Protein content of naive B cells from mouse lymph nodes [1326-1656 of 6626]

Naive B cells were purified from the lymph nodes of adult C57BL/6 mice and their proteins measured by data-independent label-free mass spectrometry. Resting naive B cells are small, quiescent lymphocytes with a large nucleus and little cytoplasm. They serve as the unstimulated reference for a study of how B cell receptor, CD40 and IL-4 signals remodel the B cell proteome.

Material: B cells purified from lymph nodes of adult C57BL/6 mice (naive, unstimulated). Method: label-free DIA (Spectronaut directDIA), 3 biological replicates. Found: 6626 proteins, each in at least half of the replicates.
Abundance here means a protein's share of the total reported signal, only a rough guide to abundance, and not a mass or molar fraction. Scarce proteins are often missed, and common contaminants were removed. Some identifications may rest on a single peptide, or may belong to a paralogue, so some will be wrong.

1326. Serine beta-lactamase-like protein LACTB, mitochondrial (Lactb) [76 ppm]
1327. 26S proteasome non-ATPase regulatory subunit 8 (Psmd8) [76 ppm]
1328. Cytoskeleton-associated protein 4 (Ckap4) [76 ppm]
1329. Developmentally-regulated GTP-binding protein 1 (Drg1) [76 ppm]
1330. Constitutive coactivator of PPAR-gamma-like protein 1 (FAM120A) [76 ppm]
1331. Centrosomal protein of 162 kDa (Cep162) [75 ppm]
1332. Signal recognition particle subunit SRP68 (Srp68) [75 ppm]
1333. Probable aminopeptidase NPEPL1 (Npepl1) [75 ppm]
1334. Lysine-specific demethylase 2A (Kdm2a) [75 ppm]
1335. ATPase family AAA domain-containing protein 3A (Atad3a) [75 ppm]
1336. Peptidylprolyl isomerase domain and WD repeat-containing protein 1 (Ppwd1) [75 ppm]
1337. RAS protein activator like-3 (Rasal3) [75 ppm]
1338. U6 snRNA-associated Sm-like protein LSm8 (Lsm8) [75 ppm]
1339. Interferon regulatory factor 8 (Irf8) [75 ppm]
1340. Vesicle-trafficking protein SEC22b (Sec22b) [75 ppm]
1341. SR-related and CTD-associated factor 4 (Scaf4) [75 ppm]
1342. Vigilin (Hdlbp) [75 ppm]
1343. V-type proton ATPase 16 kDa proteolipid subunit c (Atp6v0c) [74 ppm]
1344. IST1 homolog (Ist1) [74 ppm]
1345. Proteasomal ubiquitin receptor ADRM1 (Adrm1) [74 ppm]
1346. Junction plakoglobin (Jup) [74 ppm]
1347. Sec1 family domain-containing protein 1 (Scfd1) [74 ppm]
1348. Cytochrome b-c1 complex subunit 8 (Uqcrq) [74 ppm]
1349. A-kinase anchor protein 8 (Akap8) [74 ppm]
1350. Eukaryotic peptide chain release factor subunit 1 (Etf1) [74 ppm]
1351. Eukaryotic translation initiation factor 2 subunit 3, X-linked (Eif2s3x) [74 ppm]
1352. Tyrosine-protein kinase JAK1 (Jak1) [73 ppm]
1353. Pyridoxal phosphate homeostasis protein (Plpbp) [73 ppm]
1354. Cleavage stimulation factor subunit 3 (Cstf3) [73 ppm]
1355. Vinculin (Vcl) [73 ppm]
1356. Rho-associated protein kinase 1 (Rock1) [73 ppm]
1357. Pumilio homolog 3 (Pum3) [73 ppm]
1358. NAD(P)H-hydrate epimerase (Naxe) [73 ppm]
1359. Regulator of nonsense transcripts 2 (Upf2) [73 ppm]
1360. Selenocysteine-specific elongation factor (Eefsec) [73 ppm]
1361. Serine/threonine-protein kinase 3 (Stk3) [73 ppm]
1362. Nuclear pore complex protein Nup160 (Nup160) [73 ppm]
1363. Epidermal growth factor receptor substrate 15-like 1 (Eps15l1) [73 ppm]
1364. Caspase-8 (Casp8) [73 ppm]
1365. Succinyl-CoA:3-ketoacid coenzyme A transferase 1, mitochondrial (Oxct1) [72 ppm]
1366. Paired box protein Pax-5 (Pax5) [72 ppm]
1367. Protein transport protein Sec61 subunit alpha isoform 1 (Sec61a1) [72 ppm]
1368. Ubiquitin-like modifier-activating enzyme 7 (Uba7) [72 ppm]
1369. Sterol carrier protein 2 (Scp2) [72 ppm]
1370. Protein SEC13 homolog (Sec13) [72 ppm]
1371. Peptidyl-prolyl cis-trans isomerase-like 4 (Ppil4) [72 ppm]
1372. TBC1 domain family member 1 (Tbc1d1) [72 ppm]
1373. Bromodomain adjacent to zinc finger domain protein 1A (Baz1a) [72 ppm]
1374. mRNA (2'-O-methyladenosine-N(6)-)-methyltransferase (Pcif1) [72 ppm]
1375. Anaphase-promoting complex subunit 1 (Anapc1) [72 ppm]
1376. Katanin p60 ATPase-containing subunit A-like 2 (Katnal2) [72 ppm]
1377. AP-3 complex subunit delta-1 (Ap3d1) [72 ppm]
1378. Coatomer subunit zeta-1 (Copz1) [72 ppm]
1379. Golgi reassembly-stacking protein 2 (Gorasp2) [71 ppm]
1380. AP-2 complex subunit mu (Ap2m1) [71 ppm]
1381. Cystatin-B (Cstb) [71 ppm]
1382. Exosome complex component RRP43 (Exosc8) [71 ppm]
1383. Charged multivesicular body protein 4b (Chmp4b) [71 ppm]
1384. Splicing factor 3B subunit 6 (Sf3b6) [71 ppm]
1385. DnaJ homolog subfamily B member 11 (Dnajb11) [71 ppm]
1386. Nucleolar and coiled-body phosphoprotein 1 (Nolc1) [71 ppm]
1387. Mesencephalic astrocyte-derived neurotrophic factor (Manf) [70 ppm]
1388. SLP adapter and CSK-interacting membrane protein (Scimp) [70 ppm]
1389. Complement receptor type 2 (Cr2) [70 ppm]
1390. Caprin-1 (Caprin1) [70 ppm]
1391. E9Solute carrier family 4 (anion exchanger), member 1, adaptor protein (Slc4a1ap) [70 ppm]
1392. tRNA N6-adenosine threonylcarbamoyltransferase (Osgep) [70 ppm]
1393. Nuclear pore complex protein Nup107 (Nup107) [70 ppm]
1394. Aminoacyl tRNA synthase complex-interacting multifunctional protein 1 (Aimp1) [70 ppm]
1395. Transmembrane protein 43 (Tmem43) [70 ppm]
1396. Adipocyte plasma membrane-associated protein (Apmap) [70 ppm]
1397. Delta-1-pyrroline-5-carboxylate synthase (Aldh18a1) [70 ppm]
1398. Adenylyltransferase and sulfurtransferase MOCS3 (Mocs3) [70 ppm]
1399. Differentially expressed in FDCP 6 (Def6) [70 ppm]
1400. B9IQ motif containing GTPase activating protein 3 (Iqgap3) [70 ppm]
1401. DNA replication licensing factor MCM6 (Mcm6) [70 ppm]
1402. GrpE protein homolog 1, mitochondrial (Grpel1) [70 ppm]
1403. Presequence protease, mitochondrial (Pitrm1) [70 ppm]
1404. Semaphorin-4D (Sema4d) [69 ppm]
1405. Transcription initiation factor IIB (Gtf2b) [69 ppm]
1406. Mannose-1-phosphate guanylyltransferase catalytic subunit beta (Gmppb) [69 ppm]
1407. Protein transport protein Sec23A (Sec23a) [69 ppm]
1408. RNA polymerase-associated protein RTF1 homolog (Rtf1) [69 ppm]
1409. Interferon-activable protein 211 (Ifi211) [69 ppm]
1410. Mucosa-associated lymphoid tissue lymphoma translocation protein 1 homolog (Malt1) [69 ppm]
1411. Toll-like receptor 9 (Tlr9) [69 ppm]
1412. Ubiquitin-conjugating enzyme E2 K (Ube2k) [69 ppm]
1413. RAS guanyl-releasing protein 2 (Rasgrp2) [69 ppm]
1414. Isocitrate dehydrogenase [NAD] subunit gamma 1, mitochondrial (Idh3g) [69 ppm]
1415. Terminal uridylyltransferase 4 (Tut4) [68 ppm]
1416. 3'(2'),5'-bisphosphate nucleotidase 1 (Bpnt1) [68 ppm]
1417. Tubulin-specific chaperone A (Tbca) [68 ppm]
1418. Stomatin-like protein 2, mitochondrial (Stoml2) [68 ppm]
1419. Dolichyl-diphosphooligosaccharide--protein glycosyltransferase subunit STT3A (Stt3a) [68 ppm]
1420. Hydroxymethylglutaryl-CoA lyase, mitochondrial (Hmgcl) [68 ppm]
1421. Syntaxin-binding protein 2 (Stxbp2) [68 ppm]
1422. Small ubiquitin-related modifier 1 (Sumo1) [68 ppm]
1423. DNA-directed RNA polymerases I, II, and III subunit RPABC1 (Polr2e) [68 ppm]
1424. ATPase GET3 (Get3) [68 ppm]
1425. ADP-ribosylation factor 5 (Arf5) [68 ppm]
1426. Eukaryotic translation initiation factor 1A (Eif1a) [68 ppm]
1427. Early endosome antigen 1 (Eea1) [68 ppm]
1428. CUGBP Elav-like family member 1 (Celf1) [68 ppm]
1429. Cysteine and glycine-rich protein 1 (Csrp1) [68 ppm]
1430. Acyl-CoA-binding protein (Dbi) [68 ppm]
1431. Guanine nucleotide-binding protein subunit alpha-13 (Gna13) [68 ppm]
1432. Spermine synthase (Sms) [68 ppm]
1433. AP-2 complex subunit alpha-2 (Ap2a2) [68 ppm]
1434. NADPH:adrenodoxin oxidoreductase, mitochondrial (Fdxr) [68 ppm]
1435. Aminopeptidase B (Rnpep) [68 ppm]
1436. Q80RNA helicase (Dhx38) [67 ppm]
1437. Zinc finger protein 512 (Znf512) [67 ppm]
1438. G3X8RNA helicase (Dhx16) [67 ppm]
1439. Importin subunit alpha-3 (Kpna4) [67 ppm]
1440. G protein-coupled receptor kinase 6 (Grk6) [67 ppm]
1441. Deoxynucleotidyltransferase terminal-interacting protein 2 (Dnttip2) [67 ppm]
1442. Calmodulin-1 (Calm1/Calm2/Calm3) [67 ppm]
1443. Tyrosine-protein phosphatase non-receptor type 11 (Ptpn11) [67 ppm]
1444. Serine/arginine repetitive matrix protein 1 (Srrm1) [67 ppm]
1445. Serine/threonine-protein kinase N1 (Pkn1) [67 ppm]
1446. Serine/threonine-protein kinase 26 (Stk26) [67 ppm]
1447. Pyrroline-5-carboxylate reductase 3 (Pycr3) [66 ppm]
1448. RNA-binding protein 10 (Rbm10) [66 ppm]
1449. Electrogenic aspartate/glutamate antiporter SLC25A13, mitochondrial (Slc25a13) [66 ppm]
1450. Rho family-interacting cell polarization regulator 2 (Ripor2) [66 ppm]
1451. Serine/threonine-protein kinase Nek7 (Nek7) [66 ppm]
1452. Branched-chain-amino-acid aminotransferase, mitochondrial (Bcat2) [66 ppm]
1453. Xaa-Pro aminopeptidase 1 (Xpnpep1) [66 ppm]
1454. COP9 signalosome complex subunit 1 (Gps1) [66 ppm]
1455. Elongation factor Ts, mitochondrial (Tsfm) [66 ppm]
1456. Annexin A4 (Anxa4) [66 ppm]
1457. Phosphatidylinositol transfer protein beta isoform (Pitpnb) [65 ppm]
1458. Prefoldin subunit 2 (Pfdn2) [65 ppm]
1459. N-myc-interactor (Nmi) [65 ppm]
1460. Zinc finger protein 638 (Znf638) [65 ppm]
1461. Programmed cell death protein 5 (Pdcd5) [65 ppm]
1462. FK506-binding protein 15 (Fkbp15) [65 ppm]
1463. S1 RNA-binding domain-containing protein 1 (Srbd1) [65 ppm]
1464. Exportin-5 (Xpo5) [65 ppm]
1465. tRNA-dihydrouridine(47) synthase [NAD(P)(+)]-like (Dus3l) [65 ppm]
1466. CGG triplet repeat-binding protein 1 (Cggbp1) [65 ppm]
1467. RRP12-like protein (Rrp12) [65 ppm]
1468. Copper homeostasis protein cutC homolog (Cutc) [65 ppm]
1469. Alpha-2-macroglobulin-P (A2m) [65 ppm]
1470. Forkhead box protein P1 (Foxp1) [65 ppm]
1471. AP-1 complex subunit gamma-like 2 (Ap1g2) [65 ppm]
1472. F-BAR and double SH3 domains protein 2 (Fchsd2) [65 ppm]
1473. Kelch repeat and BTB domain-containing protein 11 (Kbtbd11) [65 ppm]
1474. DENN domain-containing protein 4B (Dennd4b) [65 ppm]
1475. Programmed cell death protein 6 (Pdcd6) [65 ppm]
1476. SAFB-like transcription modulator (Sltm) [65 ppm]
1477. T-lymphocyte surface antigen Ly-9 (Ly9) [64 ppm]
1478. Cleavage stimulation factor subunit 1 (Cstf1) [64 ppm]
1479. Cullin-3 (Cul3) [64 ppm]
1480. Galectin-9 (Lgals9) [64 ppm]
1481. Cyclin-G-associated kinase (Gak) [64 ppm]
1482. Transcriptional activator protein Pur-alpha (Pura) [64 ppm]
1483. Eukaryotic translation initiation factor 3 subunit K (Eif3k) [64 ppm]
1484. Abl interactor 1 (Abi1) [64 ppm]
1485. Dipeptidyl peptidase 1 (Ctsc) [64 ppm]
1486. Phospholipid hydroperoxide glutathione peroxidase GPX4 (Gpx4) [64 ppm]
1487. Marginal zone B- and B1-cell-specific protein (Mzb1) [63 ppm]
1488. Interferon-stimulated 20 kDa exonuclease-like 2 (Isg20l2) [63 ppm]
1489. Very-long-chain enoyl-CoA reductase (Tecr) [63 ppm]
1490. Coatomer subunit epsilon (Cope) [63 ppm]
1491. Replication protein A 32 kDa subunit (Rpa2) [63 ppm]
1492. Non-histone chromosomal protein HMG-14 (Hmgn1) [63 ppm]
1493. Armadillo repeat-containing protein 10 (Armc10) [63 ppm]
1494. Ig heavy chain V region AC38 205.12 (P06330) [63 ppm]
1495. Leucine-rich repeat serine/threonine-protein kinase 2 (Lrrk2) [63 ppm]
1496. Aflatoxin B1 aldehyde reductase member 2 (Akr7a2) [63 ppm]
1497. Transmembrane 9 superfamily member 2 (Tm9sf2) [63 ppm]
1498. Serine/threonine-protein phosphatase 4 catalytic subunit (Ppp4c) [63 ppm]
1499. Protein CDV3 (Cdv3) [63 ppm]
1500. General transcription factor 3C polypeptide 1 (Gtf3c1) [63 ppm]
1501. Luc7-like protein 3 (Luc7l3) [63 ppm]
1502. Complement component 1 Q subcomponent-binding protein, mitochondrial (C1qbp) [63 ppm]
1503. Pre-rRNA-processing protein TSR1 homolog (Tsr1) [63 ppm]
1504. A2Bromodomain PHD finger transcription factor (Bptf) [63 ppm]
1505. MICOS complex subunit Mic19 (Chchd3) [63 ppm]
1506. Exosome complex component RRP41 (Exosc4) [63 ppm]
1507. Tropomyosin alpha-1 chain (Tpm1) [62 ppm]
1508. mRNA turnover protein 4 homolog (Mrto4) [62 ppm]
1509. B-cell linker protein (Blnk) [62 ppm]
1510. Methylthioribulose-1-phosphate dehydratase (Apip) [62 ppm]
1511. Calumenin (Calu) [62 ppm]
1512. DNA polymerase delta subunit 2 (Pold2) [62 ppm]
1513. Serine/threonine-protein kinase PRP4 homolog (Prp4k) [62 ppm]
1514. Ubiquitin carboxyl-terminal hydrolase isozyme L5 (Uchl5) [62 ppm]
1515. Protein tyrosine phosphatase receptor type C-associated protein (Ptprcap) [62 ppm]
1516. 3-beta-hydroxysteroid-Delta(8),Delta(7)-isomerase (Ebp) [62 ppm]
1517. Aldehyde dehydrogenase family 16 member A1 (Aldh16a1) [62 ppm]
1518. Ribosomal protein S6 kinase alpha-5 (Rps6ka5) [62 ppm]
1519. Exosome complex component RRP40 (Exosc3) [62 ppm]
1520. Transcriptional regulator ATRX (Atrx) [62 ppm]
1521. Uridine 5'-monophosphate synthase (Umps) [62 ppm]
1522. Crooked neck-like protein 1 (Crnkl1) [62 ppm]
1523. Peptidyl-prolyl cis-trans isomerase-like 1 (Ppil1) [62 ppm]
1524. Small nuclear ribonucleoprotein F (Snrpf) [61 ppm]
1525. Sorting nexin-12 (Snx12) [61 ppm]
1526. Tumor protein D54 (Tpd52l2) [61 ppm]
1527. Carabin (Tbc1d10c) [61 ppm]
1528. Deubiquitinating protein VCPIP1 (Vcpip1) [61 ppm]
1529. CDP-diacylglycerol--inositol 3-phosphatidyltransferase (Cdipt) [61 ppm]
1530. Delta-aminolevulinic acid dehydratase (Alad) [61 ppm]
1531. Ribosomal RNA small subunit methyltransferase NEP1 (Emg1) [61 ppm]
1532. Splicing factor 3A subunit 2 (Sf3a2) [61 ppm]
1533. Isocitrate dehydrogenase [NADP] cytoplasmic (Idh1) [61 ppm]
1534. NADH dehydrogenase [ubiquinone] 1 beta subcomplex subunit 4 (Ndufb4) [61 ppm]
1535. Dehydrogenase/reductase SDR family member 1 (Dhrs1) [61 ppm]
1536. Cullin-5 (Cul5) [61 ppm]
1537. Dynein light chain 1, cytoplasmic (Dynll1) [61 ppm]
1538. Friend leukemia integration 1 transcription factor (Fli1) [61 ppm]
1539. Pescadillo homolog (Pes1) [61 ppm]
1540. Cullin-4B (Cul4b) [61 ppm]
1541. Integrin-linked kinase-associated serine/threonine phosphatase 2C (Ilkap) [61 ppm]
1542. Glutaredoxin-3 (Glrx3) [61 ppm]
1543. Integrator complex subunit 1 (Ints1) [61 ppm]
1544. Inositol 1,4,5-triphosphate receptor associated 2 (Irag2) [61 ppm]
1545. Tudor-interacting repair regulator protein (Nudt16l1) [61 ppm]
1546. RNA-binding protein 12 (Rbm12) [61 ppm]
1547. Pre-mRNA-splicing factor RBM22 (Rbm22) [61 ppm]
1548. Eukaryotic translation initiation factor 2A (Eif2a) [60 ppm]
1549. Ubiquilin-1 (Ubqln1) [60 ppm]
1550. FAS-associated factor 2 (Faf2) [60 ppm]
1551. Partner of Y14 and mago (Pym1) [60 ppm]
1552. AT-rich interactive domain-containing protein 1B (Arid1b) [60 ppm]
1553. DNA-directed RNA polymerase II subunit RPB3 (Polr2c) [60 ppm]
1554. Galactokinase (Galk1) [60 ppm]
1555. Annexin A1 (Anxa1) [60 ppm]
1556. Rho guanine nucleotide exchange factor 18 (Arhgef18) [60 ppm]
1557. Ras-specific guanine nucleotide-releasing factor RalGPS2 (Ralgps2) [60 ppm]
1558. FYVE, RhoGEF and PH domain-containing protein 2 (Fgd2) [60 ppm]
1559. Voltage-gated potassium channel subunit beta-2 (Kcnab2) [60 ppm]
1560. Ubiquitin carboxyl-terminal hydrolase 15 (Usp15) [60 ppm]
1561. Cleavage and polyadenylation specificity factor subunit 7 (Cpsf7) [60 ppm]
1562. CWF19-like protein 1 (Cwf19l1) [60 ppm]
1563. Leucine-rich repeat and calponin homology domain-containing protein 4 (Lrch4) [60 ppm]
1564. Integrator complex subunit 3 (Ints3) [60 ppm]
1565. Guanylate-binding protein 3 (Gbp3) [60 ppm]
1566. WASH complex subunit 5 (Washc5) [60 ppm]
1567. Chloride intracellular channel protein 4 (Clic4) [60 ppm]
1568. DNA fragmentation factor subunit beta (Dffb) [60 ppm]
1569. NEDD8 ultimate buster 1 (Nub1) [60 ppm]
1570. Pro-cathepsin H (Ctsh) [59 ppm]
1571. Pre-mRNA-splicing factor 38B (Prpf38b) [59 ppm]
1572. Cordon-bleu protein-like 1 (Cobll1) [59 ppm]
1573. Peptidyl-prolyl cis-trans isomerase H (Ppih) [59 ppm]
1574. Structural maintenance of chromosomes protein 5 (Smc5) [59 ppm]
1575. Propionyl-CoA carboxylase alpha chain, mitochondrial (Pcca) [59 ppm]
1576. 28 kDa heat- and acid-stable phosphoprotein (Pdap1) [59 ppm]
1577. NADH dehydrogenase [ubiquinone] flavoprotein 2, mitochondrial (Ndufv2) [59 ppm]
1578. Mitochondrial-processing peptidase subunit alpha (Pmpca) [59 ppm]
1579. Translocon-associated protein subunit delta (Ssr4) [59 ppm]
1580. RNA-binding protein 15 (Rbm15) [59 ppm]
1581. Q80Sec24 related gene family, member B (S. cerevisiae) (Sec24b) [59 ppm]
1582. Low affinity immunoglobulin epsilon Fc receptor (Fcer2) [59 ppm]
1583. Proteasome subunit beta type-7 (Psmb7) [59 ppm]
1584. Ribosome biogenesis protein BRX1 homolog (Brix1) [59 ppm]
1585. Long-chain-fatty-acid--CoA ligase 5 (Acsl5) [58 ppm]
1586. COP9 signalosome complex subunit 2 (Cops2) [58 ppm]
1587. Phosphofurin acidic cluster sorting protein 1 (Pacs1) [58 ppm]
1588. Cold-inducible RNA-binding protein (Cirbp) [58 ppm]
1589. La-related protein 1 (Larp1) [58 ppm]
1590. Translocon-associated protein subunit alpha (Ssr1) [58 ppm]
1591. Eukaryotic translation initiation factor 3 subunit J-B (Eif3j2) [58 ppm]
1592. Histone H2B type 1-M (H2bc14) [58 ppm]
1593. Protein polybromo-1 (Pbrm1) [58 ppm]
1594. Protein mono-ADP-ribosyltransferase PARP14 (Parp14) [58 ppm]
1595. Nuclear pore complex protein Nup214 (Nup214) [58 ppm]
1596. Scaffold protein ILK (Ilk) [58 ppm]
1597. Tumor protein p53-inducible protein 11 (Trp53i11) [58 ppm]
1598. DNA replication licensing factor MCM4 (Mcm4) [58 ppm]
1599. Echinoderm microtubule-associated protein-like 2 (Eml2) [58 ppm]
1600. 28S rRNA (cytosine-C(5))-methyltransferase (Nop2) [58 ppm]
1601. Sentrin-specific protease 7 (Senp7) [58 ppm]
1602. Mitogen-activated protein kinase 14 (Mapk14) [57 ppm]
1603. Zinc finger RNA-binding protein (Zfr) [57 ppm]
1604. Golgi-specific brefeldin A-resistance guanine nucleotide exchange factor 1 (Gbf1) [57 ppm]
1605. Zinc phosphodiesterase ELAC protein 2 (Elac2) [57 ppm]
1606. E3 ubiquitin-protein ligase HECTD1 (Hectd1) [57 ppm]
1607. Zinc finger protein 706 (Znf706) [57 ppm]
1608. Isoamyl acetate-hydrolyzing esterase 1 homolog (Iah1) [57 ppm]
1609. Poly(A) polymerase alpha (Papola) [57 ppm]
1610. Cysteine and histidine-rich domain-containing protein 1 (Chordc1) [57 ppm]
1611. Epidermal growth factor receptor substrate 15 (Eps15) [57 ppm]
1612. AN1-type zinc finger protein 1 (Zfand1) [57 ppm]
1613. NADH dehydrogenase [ubiquinone] iron-sulfur protein 8, mitochondrial (Ndufs8) [57 ppm]
1614. Elongator complex protein 1 (Elp1) [57 ppm]
1615. Endoplasmic reticulum transmembrane helix translocase (Atp13a1) [57 ppm]
1616. Proteasome activator complex subunit 3 (Psme3) [57 ppm]
1617. Superkiller complex protein 8 (Skic8) [57 ppm]
1618. Transcriptional repressor protein YY1 (Yy1) [57 ppm]
1619. GDP-L-fucose synthase (Gfus) [57 ppm]
1620. EF-hand domain-containing protein D2 (Efhd2) [56 ppm]
1621. Protein transport protein Sec61 subunit beta (Sec61b) [56 ppm]
1622. E3 ubiquitin-protein ligase MYCBP2 (Mycbp2) [56 ppm]
1623. PDZ and LIM domain protein 5 (Pdlim5) [56 ppm]
1624. Pre-mRNA 3'-end-processing factor FIP1 (Fip1l1) [56 ppm]
1625. Inter alpha-trypsin inhibitor, heavy chain 4 (Itih4) [56 ppm]
1626. Gamma-interferon-inducible lysosomal thiol reductase (Ifi30) [56 ppm]
1627. Protein arginine N-methyltransferase 5 (Prmt5) [56 ppm]
1628. Exosome complex component MTR3 (Exosc6) [56 ppm]
1629. Ras-related protein R-Ras2 (Rras2) [56 ppm]
1630. Importin-9 (Ipo9) [56 ppm]
1631. Eukaryotic peptide chain release factor GTP-binding subunit ERF3A (Gspt1) [56 ppm]
1632. Dolichyl-diphosphooligosaccharide--protein glycosyltransferase subunit STT3B (Stt3b) [56 ppm]
1633. Vacuolar protein-sorting-associated protein 25 (Vps25) [56 ppm]
1634. Exosome complex exonuclease RRP42 (Exosc7) [56 ppm]
1635. Carbonic anhydrase 2 (Ca2) [56 ppm]
1636. Ribose-phosphate pyrophosphokinase 2 (Prps2) [56 ppm]
1637. Platelet-activating factor acetylhydrolase IB subunit alpha2 (Pafah1b2) [56 ppm]
1638. Ubiquitin carboxyl-terminal hydrolase 4 (Usp4) [56 ppm]
1639. Protein DDI1 homolog 2 (Ddi2) [56 ppm]
1640. H/ACA ribonucleoprotein complex subunit 3 (Nop10) [56 ppm]
1641. Electron transfer flavoprotein-ubiquinone oxidoreductase, mitochondrial (Etfdh) [56 ppm]
1642. Core-binding factor subunit beta (Cbfb) [55 ppm]
1643. B-lymphocyte antigen CD19 (Cd19) [55 ppm]
1644. N-acylneuraminate cytidylyltransferase (Cmas) [55 ppm]
1645. Atlastin-3 (Atl3) [55 ppm]
1646. Eukaryotic translation initiation factor 4E (Eif4e) [55 ppm]
1647. Prostaglandin reductase-3 (Ptgr3) [55 ppm]
1648. Serine/threonine-protein kinase OSR1 (Oxsr1) [55 ppm]
1649. WD repeat-containing protein 43 (Wdr43) [55 ppm]
1650. Inactive hydroxysteroid dehydrogenase-like protein 1 (Hsdl1) [55 ppm]
1651. Protein 4.1 (Epb41) [55 ppm]
1652. Hepatoma-derived growth factor-related protein 2 (Hdgfl2) [55 ppm]
1653. Protein ELYS (Ahctf1) [55 ppm]
1654. 5'-3' exonuclease PLD4 (Pld4) [55 ppm]
1655. Chromobox protein homolog 5 (Cbx5) [55 ppm]
1656. Endophilin-B1 (Sh3glb1) [55 ppm]